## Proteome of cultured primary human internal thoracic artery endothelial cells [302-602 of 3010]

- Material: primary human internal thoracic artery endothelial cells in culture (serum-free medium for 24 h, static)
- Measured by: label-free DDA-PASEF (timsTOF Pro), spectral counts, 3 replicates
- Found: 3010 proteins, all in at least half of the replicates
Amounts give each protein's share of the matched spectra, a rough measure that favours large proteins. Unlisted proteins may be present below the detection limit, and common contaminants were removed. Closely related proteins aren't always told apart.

| symbol | protein name | share (%) |
| --- | --- | --- |
| ITGA2 | Integrin alpha-2 | 0.076 |
| NT5E | 5'-nucleotidase | 0.076 |
| EIF2S3 | Eukaryotic translation initiation factor 2 subunit 3 | 0.076 |
| PSMA6 | Proteasome subunit alpha type-6 | 0.076 |
| USP5 | Ubiquitin carboxyl-terminal hydrolase 5 | 0.076 |
| KRT7 | Keratin, type II cytoskeletal 7 | 0.076 |
| UGDH | UDP-glucose 6-dehydrogenase | 0.076 |
| QARS1 | Glutamine--tRNA ligase | 0.075 |
| RNPEP | Aminopeptidase B | 0.075 |
| CS | Citrate synthase, mitochondrial | 0.075 |
| ESD | S-formylglutathione hydrolase | 0.075 |
| TMSB4X | Thymosin beta-4 | 0.075 |
| SERPINE1 | Plasminogen activator inhibitor 1 | 0.075 |
| SF3B3 | Splicing factor 3B subunit 3 | 0.075 |
| CLIC1 | Chloride intracellular channel protein 1 | 0.074 |
| CTTN | Src substrate cortactin | 0.074 |
| RDX | Radixin | 0.074 |
| CLU | Clusterin | 0.074 |
| ACAT1 | Acetyl-CoA acetyltransferase, mitochondrial | 0.074 |
| FH | Fumarate hydratase, mitochondrial | 0.074 |
| NNT | NAD(P) transhydrogenase, mitochondrial | 0.074 |
| CALR | Calreticulin | 0.073 |
| EZR | Ezrin | 0.073 |
| ACTR3 | Actin-related protein 3 | 0.073 |
| PEPD | Xaa-Pro dipeptidase | 0.073 |
| PTGR1 | Prostaglandin reductase 1 | 0.073 |
| CORO1C | Coronin-1C | 0.073 |
| IDH1 | Isocitrate dehydrogenase [NADP] cytoplasmic | 0.073 |
| UTRN | Utrophin | 0.073 |
| PLOD3 | Multifunctional procollagen lysine hydroxylase and glycosyltransferase LH3 | 0.073 |
| PRKCSH | Glucosidase 2 subunit beta | 0.073 |
| FUBP1 | Far upstream element-binding protein 1 | 0.072 |
| KRT18 | Keratin, type I cytoskeletal 18 | 0.072 |
| DNM1L | Dynamin-1-like protein | 0.072 |
| DNM2 | Dynamin-2 | 0.072 |
| DBNL | Drebrin-like protein | 0.072 |
| FBLIM1 | Filamin-binding LIM protein 1 | 0.072 |
| PDLIM5 | PDZ and LIM domain protein 5 | 0.072 |
| GLS | Glutaminase kidney isoform, mitochondrial | 0.071 |
| PARK7 | Parkinson disease protein 7 | 0.071 |
| CLIC4 | Chloride intracellular channel protein 4 | 0.071 |
| APMAP | Adipocyte plasma membrane-associated protein | 0.071 |
| IPO7 | Importin-7 | 0.071 |
| NQO1 | NAD(P)H dehydrogenase [quinone] 1 | 0.071 |
| ACOT9 | Acyl-coenzyme A thioesterase 9, mitochondrial | 0.071 |
| AKR1C3 | Aldo-keto reductase family 1 member C3 | 0.071 |
| ACADVL | Very long-chain specific acyl-CoA dehydrogenase, mitochondrial | 0.071 |
| PPM1F | Protein phosphatase 1F | 0.071 |
| PRCP | Lysosomal Pro-X carboxypeptidase | 0.071 |
| RPS4X | Small ribosomal subunit protein eS4, X isoform | 0.071 |
| GBA1 | Lysosomal acid glucosylceramidase | 0.071 |
| EFTUD2 | 116 kDa U5 small nuclear ribonucleoprotein component | 0.07 |
| RARS1 | Arginine--tRNA ligase, cytoplasmic | 0.07 |
| GNS | N-acetylglucosamine-6-sulfatase | 0.07 |
| PA2G4 | Proliferation-associated protein 2G4 | 0.07 |
| NPM1 | Nucleophosmin | 0.07 |
| GNB1 | Guanine nucleotide-binding protein G(I)/G(S)/G(T) subunit beta-1 | 0.07 |
| CSRP1 | Cysteine and glycine-rich protein 1 | 0.07 |
| PSMC2 | 26S proteasome regulatory subunit 7 | 0.07 |
| ALDH7A1 | Alpha-aminoadipic semialdehyde dehydrogenase | 0.07 |
| TARS1 | Threonine--tRNA ligase 1, cytoplasmic | 0.07 |
| HSPH1 | Heat shock protein 105 kDa | 0.07 |
| AP2A2 | AP-2 complex subunit alpha-2 | 0.07 |
| STAT3 | Signal transducer and activator of transcription 3 | 0.07 |
| PLIN3 | Perilipin-3 | 0.069 |
| PSMA7 | Proteasome subunit alpha type-7 | 0.069 |
| TALDO1 | Transaldolase | 0.068 |
| GSTO1 | Glutathione S-transferase omega-1 | 0.068 |
| PDIA5 | Protein disulfide-isomerase A5 | 0.068 |
| HP1BP3 | Heterochromatin protein 1-binding protein 3 | 0.068 |
| FLII | Protein flightless-1 homolog | 0.068 |
| H1-2 | Histone H1.2 | 0.068 |
| HNRNPR | Heterogeneous nuclear ribonucleoprotein R | 0.068 |
| ARHGDIB | Rho GDP-dissociation inhibitor 2 | 0.068 |
| GSR | Glutathione reductase, mitochondrial | 0.067 |
| NDUFS1 | NADH-ubiquinone oxidoreductase 75 kDa subunit, mitochondrial | 0.067 |
| DDX39B | Spliceosome RNA helicase DDX39B | 0.067 |
| SDHA | Succinate dehydrogenase [ubiquinone] flavoprotein subunit, mitochondrial | 0.067 |
| PCBP1 | Poly(rC)-binding protein 1 | 0.067 |
| ARRB1 | Beta-arrestin-1 | 0.067 |
| PSMD11 | 26S proteasome non-ATPase regulatory subunit 11 | 0.067 |
| RPS2 | Small ribosomal subunit protein uS5 | 0.067 |
| SF3B2 | Splicing factor 3B subunit 2 | 0.066 |
| COMT | Catechol O-methyltransferase | 0.066 |
| APP | Amyloid-beta precursor protein | 0.066 |
| ECHS1 | Enoyl-CoA hydratase, mitochondrial | 0.066 |
| ANXA3 | Annexin A3 | 0.066 |
| CTNNB1 | Catenin beta-1 | 0.066 |
| RPL17 | Large ribosomal subunit protein uL22 | 0.066 |
| EIF3L | Eukaryotic translation initiation factor 3 subunit L | 0.066 |
| ILVBL | 2-hydroxyacyl-CoA lyase 2 | 0.066 |
| PARP1 | Poly [ADP-ribose] polymerase 1 | 0.066 |
| CALM1 | Calmodulin-1 | 0.065 |
| RPS3A | Small ribosomal subunit protein eS1 | 0.065 |
| MYL12B | Myosin regulatory light chain 12B | 0.065 |
| CNN3 | Calponin-3 | 0.065 |
| ARPC1B | Actin-related protein 2/3 complex subunit 1B | 0.065 |
| H4C1 | Histone H4 | 0.065 |
| GART | Trifunctional purine biosynthetic protein adenosine-3 | 0.065 |
| LAMC1 | Laminin subunit gamma-1 | 0.065 |
| RPL6 | Large ribosomal subunit protein eL6 | 0.065 |
| RPL8 | Large ribosomal subunit protein uL2 | 0.065 |
| DLD | Dihydrolipoyl dehydrogenase, mitochondrial | 0.064 |
| YWHAQ | 14-3-3 protein theta | 0.064 |
| PDIA6 | Protein disulfide-isomerase A6 | 0.064 |
| PSMC3 | 26S proteasome regulatory subunit 6A | 0.064 |
| KARS1 | Lysine--tRNA ligase | 0.064 |
| SLC25A3 | Solute carrier family 25 member 3 | 0.064 |
| SFXN3 | Sideroflexin-3 | 0.064 |
| CAD | Multifunctional protein CAD | 0.064 |
| DKC1 | H/ACA ribonucleoprotein complex subunit DKC1 | 0.064 |
| HMOX1 | Heme oxygenase 1 | 0.064 |
| GRN | Progranulin | 0.063 |
| PCYOX1 | Prenylcysteine oxidase 1 | 0.063 |
| TMOD3 | Tropomodulin-3 | 0.063 |
| ENG | Endoglin | 0.063 |
| ERP44 | Endoplasmic reticulum resident protein 44 | 0.063 |
| PSMD3 | 26S proteasome non-ATPase regulatory subunit 3 | 0.063 |
| COPS4 | COP9 signalosome complex subunit 4 | 0.063 |
| XPO1 | Exportin-1 | 0.063 |
| PALM2AKAP2 | PALM2-AKAP2 fusion protein | 0.063 |
| PSMA2 | Proteasome subunit alpha type-2 | 0.063 |
| UQCRC2 | Cytochrome b-c1 complex subunit 2, mitochondrial | 0.063 |
| LMAN2 | Vesicular integral-membrane protein VIP36 | 0.063 |
| PSME1 | Proteasome activator complex subunit 1 | 0.063 |
| FERMT2 | Fermitin family homolog 2 | 0.062 |
| TNPO1 | Transportin-1 | 0.062 |
| HNRNPD | Heterogeneous nuclear ribonucleoprotein D0 | 0.062 |
| HINT1 | Adenosine 5'-monophosphoramidase HINT1 | 0.062 |
| TWF2 | Twinfilin-2 | 0.062 |
| SERBP1 | SERPINE1 mRNA-binding protein 1 | 0.062 |
| OXCT1 | Succinyl-CoA:3-ketoacid coenzyme A transferase 1, mitochondrial | 0.062 |
| STAT1 | Signal transducer and activator of transcription 1-alpha/beta | 0.062 |
| P4HA1 | Prolyl 4-hydroxylase subunit alpha-1 | 0.062 |
| RTCB | RNA-splicing ligase RtcB homolog | 0.062 |
| DDOST | Dolichyl-diphosphooligosaccharide--protein glycosyltransferase 48 kDa subunit | 0.062 |
| DHX15 | ATP-dependent RNA helicase DHX15 | 0.062 |
| MANF | Mesencephalic astrocyte-derived neurotrophic factor | 0.061 |
| PAK2 | Serine/threonine-protein kinase PAK 2 | 0.061 |
| EIF5A | Eukaryotic translation initiation factor 5A-1 | 0.061 |
| AKR1A1 | Aldo-keto reductase family 1 member A1 | 0.061 |
| VAT1 | Synaptic vesicle membrane protein VAT-1 homolog | 0.061 |
| EEF1G | Elongation factor 1-gamma | 0.061 |
| ANXA4 | Annexin A4 | 0.061 |
| EIF4A3 | Eukaryotic initiation factor 4A-III | 0.061 |
| OGDH | 2-oxoglutarate dehydrogenase complex component E1 | 0.061 |
| PSMD6 | 26S proteasome non-ATPase regulatory subunit 6 | 0.06 |
| CAPNS1 | Calpain small subunit 1 | 0.06 |
| NANS | N-acetylneuraminate-9-phosphate synthase | 0.06 |
| HNRNPUL1 | Heterogeneous nuclear ribonucleoprotein U-like protein 1 | 0.06 |
| NAP1L1 | Nucleosome assembly protein 1-like 1 | 0.06 |
| AHCY | Adenosylhomocysteinase | 0.06 |
| MAPK3 | Mitogen-activated protein kinase 3 | 0.06 |
| PSMD14 | 26S proteasome non-ATPase regulatory subunit 14 | 0.06 |
| RPS27A | Ubiquitin-ribosomal protein eS31 fusion protein | 0.059 |
| SEPTIN11 | Septin-11 | 0.059 |
| PFN1 | Profilin-1 | 0.059 |
| RPLP2 | Large ribosomal subunit protein P2 | 0.059 |
| HNRNPH1 | Heterogeneous nuclear ribonucleoprotein H | 0.059 |
| FABP4 | Fatty acid-binding protein, adipocyte | 0.059 |
| HSD17B10 | 3-hydroxyacyl-CoA dehydrogenase type-2 | 0.059 |
| UROD | Uroporphyrinogen decarboxylase | 0.059 |
| CPNE3 | Copine-3 | 0.059 |
| RPS14 | Small ribosomal subunit protein uS11 | 0.059 |
| CDC37 | Hsp90 co-chaperone Cdc37 | 0.059 |
| EIF2S1 | Eukaryotic translation initiation factor 2 subunit 1 | 0.058 |
| UQCRC1 | Cytochrome b-c1 complex subunit 1, mitochondrial | 0.058 |
| PSMD13 | 26S proteasome non-ATPase regulatory subunit 13 | 0.058 |
| ETFA | Electron transfer flavoprotein subunit alpha, mitochondrial | 0.058 |
| EIF5B | Eukaryotic translation initiation factor 5B | 0.058 |
| FKBP1A | Peptidyl-prolyl cis-trans isomerase FKBP1A | 0.058 |
| RPS12 | Small ribosomal subunit protein eS12 | 0.058 |
| BUB3 | Mitotic checkpoint protein BUB3 | 0.058 |
| RAB14 | Ras-related protein Rab-14 | 0.058 |
| IDH2 | Isocitrate dehydrogenase [NADP], mitochondrial | 0.058 |
| AGPS | Alkyldihydroxyacetonephosphate synthase, peroxisomal | 0.057 |
| USO1 | General vesicular transport factor p115 | 0.057 |
| DCTN2 | Dynactin subunit 2 | 0.057 |
| PSMA1 | Proteasome subunit alpha type-1 | 0.057 |
| GPX1 | Glutathione peroxidase 1 | 0.057 |
| LPP | Lipoma-preferred partner | 0.057 |
| TMED10 | Transmembrane emp24 domain-containing protein 10 | 0.057 |
| GSPT1 | Eukaryotic peptide chain release factor GTP-binding subunit ERF3A | 0.057 |
| PHB1 | Prohibitin 1 | 0.057 |
| PARP4 | Protein mono-ADP-ribosyltransferase PARP4 | 0.057 |
| ASPH | Aspartyl/asparaginyl beta-hydroxylase | 0.057 |
| RANBP2 | E3 SUMO-protein ligase RanBP2 | 0.057 |
| ALDH18A1 | Delta-1-pyrroline-5-carboxylate synthase | 0.057 |
| SEC24D | Protein transport protein Sec24D | 0.056 |
| CNN2 | Calponin-2 | 0.056 |
| YBX1 | Y-box-binding protein 1 | 0.056 |
| DNAJB4 | DnaJ homolog subfamily B member 4 | 0.056 |
| UBE2L3 | Ubiquitin-conjugating enzyme E2 L3 | 0.056 |
| PEBP1 | Phosphatidylethanolamine-binding protein 1 | 0.056 |
| AP2M1 | AP-2 complex subunit mu | 0.056 |
| EIF4G1 | Eukaryotic translation initiation factor 4 gamma 1 | 0.056 |
| RECQL | ATP-dependent DNA helicase Q1 | 0.056 |
| NCKAP1 | Nck-associated protein 1 | 0.056 |
| EIF3F | Eukaryotic translation initiation factor 3 subunit F | 0.056 |
| CALU | Calumenin | 0.056 |
| CAV1 | Caveolin-1 | 0.055 |
| HEXB | Beta-hexosaminidase subunit beta | 0.055 |
| PRKAR2A | cAMP-dependent protein kinase type II-alpha regulatory subunit | 0.055 |
| SARS1 | Serine--tRNA ligase, cytoplasmic | 0.055 |
| SPARC | SPARC | 0.055 |
| IGF2BP3 | Insulin-like growth factor 2 mRNA-binding protein 3 | 0.055 |
| APEX1 | DNA repair nuclease/redox regulator APEX1 | 0.055 |
| SAR1A | Small COPII coat GTPase SAR1A | 0.055 |
| SF3A1 | Splicing factor 3A subunit 1 | 0.055 |
| PPP1R12A | Protein phosphatase 1 regulatory subunit 12A | 0.055 |
| PRDX5 | Peroxiredoxin-5, mitochondrial | 0.054 |
| YWHAG | 14-3-3 protein gamma | 0.054 |
| PRDX2 | Peroxiredoxin-2 | 0.054 |
| S100A10 | Protein S100-A10 | 0.054 |
| PPP2CB | Serine/threonine-protein phosphatase 2A catalytic subunit beta isoform | 0.054 |
| COL18A1 | Collagen alpha-1(XVIII) chain | 0.054 |
| OLA1 | Obg-like ATPase 1 | 0.054 |
| AKR1B1 | Aldo-keto reductase family 1 member B1 | 0.054 |
| CRYZ | Quinone oxidoreductase | 0.054 |
| IARS2 | Isoleucine--tRNA ligase, mitochondrial | 0.054 |
| RPL7 | Large ribosomal subunit protein uL30 | 0.054 |
| ATAD3A | ATPase family AAA domain-containing protein 3A | 0.054 |
| DDX5 | Probable ATP-dependent RNA helicase DDX5 | 0.054 |
| SEPTIN2 | Septin-2 | 0.054 |
| HSD17B12 | Very-long-chain 3-oxoacyl-CoA reductase | 0.053 |
| KHSRP | Far upstream element-binding protein 2 | 0.053 |
| PDLIM7 | PDZ and LIM domain protein 7 | 0.053 |
| LRRC59 | Leucine-rich repeat-containing protein 59 | 0.053 |
| PITPNB | Phosphatidylinositol transfer protein beta isoform | 0.053 |
| NONO | Non-POU domain-containing octamer-binding protein | 0.053 |
| PML | Protein PML | 0.053 |
| SCARB2 | Lysosome membrane protein 2 | 0.053 |
| NDUFS2 | NADH dehydrogenase [ubiquinone] iron-sulfur protein 2, mitochondrial | 0.053 |
| DSTN | Destrin | 0.053 |
| ATP5PD | ATP synthase peripheral stalk subunit d, mitochondrial | 0.053 |
| PPP2R2A | Serine/threonine-protein phosphatase 2A 55 kDa regulatory subunit B alpha isoform | 0.053 |
| FAM114A1 | Protein NOXP20 | 0.053 |
| SRP72 | Signal recognition particle subunit SRP72 | 0.053 |
| KRT19 | Keratin, type I cytoskeletal 19 | 0.053 |
| SLC25A24 | Mitochondrial adenyl nucleotide antiporter SLC25A24 | 0.053 |
| PSMD7 | 26S proteasome non-ATPase regulatory subunit 7 | 0.053 |
| UPF1 | Regulator of nonsense transcripts 1 | 0.052 |
| NSF | Vesicle-fusing ATPase | 0.052 |
| ERP29 | Endoplasmic reticulum resident protein 29 | 0.052 |
| RTRAF | RNA transcription, translation and transport factor protein | 0.052 |
| ATP6V1B2 | V-type proton ATPase subunit B, brain isoform | 0.052 |
| MAN2B1 | Lysosomal alpha-mannosidase | 0.052 |
| GSTP1 | Glutathione S-transferase P | 0.052 |
| SCP2 | Sterol carrier protein 2 | 0.052 |
| NPC2 | NPC intracellular cholesterol transporter 2 | 0.051 |
| LASP1 | LIM and SH3 domain protein 1 | 0.051 |
| P3H1 | Prolyl 3-hydroxylase 1 | 0.051 |
| NME2 | Nucleoside diphosphate kinase B | 0.051 |
| DYNC1LI2 | Cytoplasmic dynein 1 light intermediate chain 2 | 0.051 |
| PDLIM4 | PDZ and LIM domain protein 4 | 0.051 |
| SNCA | Alpha-synuclein | 0.051 |
| S100A13 | Protein S100-A13 | 0.051 |
| PON2 | Serum paraoxonase/arylesterase 2 | 0.051 |
| EIF6 | Eukaryotic translation initiation factor 6 | 0.051 |
| YARS1 | Tyrosine--tRNA ligase, cytoplasmic | 0.051 |
| TOMM70 | Mitochondrial import receptor subunit TOM70 | 0.051 |
| BLMH | Bleomycin hydrolase | 0.051 |
| FBL | rRNA 2'-O-methyltransferase fibrillarin | 0.051 |
| RHOA | Transforming protein RhoA | 0.051 |
| ATP2B4 | Plasma membrane calcium-transporting ATPase 4 | 0.051 |
| ERO1A | ERO1-like protein alpha | 0.051 |
| RPL5 | Large ribosomal subunit protein uL18 | 0.051 |
| EIF3E | Eukaryotic translation initiation factor 3 subunit E | 0.051 |
| YWHAH | 14-3-3 protein eta | 0.05 |
| MAT2B | Methionine adenosyltransferase 2 subunit beta | 0.05 |
| GLB1 | Beta-galactosidase | 0.05 |
| PSMC6 | 26S proteasome regulatory subunit 10B | 0.05 |
| COPE | Coatomer subunit epsilon | 0.05 |
| CTSC | Dipeptidyl peptidase 1 | 0.05 |
| NAGK | N-acetyl-D-glucosamine kinase | 0.05 |
| ILF2 | Interleukin enhancer-binding factor 2 | 0.05 |
| NUCB2 | Nucleobindin-2 | 0.05 |
| CAST | Calpastatin | 0.05 |
| OAT | Ornithine aminotransferase, mitochondrial | 0.049 |
| USP14 | Ubiquitin carboxyl-terminal hydrolase 14 | 0.049 |
| ADSS2 | Adenylosuccinate synthetase isozyme 2 | 0.049 |
| DBI | Acyl-CoA-binding protein | 0.049 |
| CAVIN2 | Caveolae-associated protein 2 | 0.049 |
| PXN | Paxillin | 0.049 |
| KLC1 | Kinesin light chain 1 | 0.049 |
| CDH5 | Cadherin-5 | 0.049 |
| TWF1 | Twinfilin-1 | 0.049 |
| MYO1D | Unconventional myosin-Id | 0.049 |
| MYL6 | Myosin light polypeptide 6 | 0.049 |
| SRSF1 | Serine/arginine-rich splicing factor 1 | 0.049 |
| YWHAB | 14-3-3 protein beta/alpha | 0.049 |
| IDH3A | Isocitrate dehydrogenase [NAD] subunit alpha, mitochondrial | 0.049 |
| GNB2 | Guanine nucleotide-binding protein G(I)/G(S)/G(T) subunit beta-2 | 0.049 |
| HNRNPUL2 | Heterogeneous nuclear ribonucleoprotein U-like protein 2 | 0.049 |
| ACTC1 | Actin, alpha cardiac muscle 1 | 0.049 |
| LGALS1 | Galectin-1 | 0.049 |
| COPS6 | COP9 signalosome complex subunit 6 | 0.049 |
| RASIP1 | Ras-interacting protein 1 | 0.048 |
| SLC12A2 | Solute carrier family 12 member 2 | 0.048 |
| SLC25A13 | Electrogenic aspartate/glutamate antiporter SLC25A13, mitochondrial | 0.048 |
| ATL3 | Atlastin-3 | 0.048 |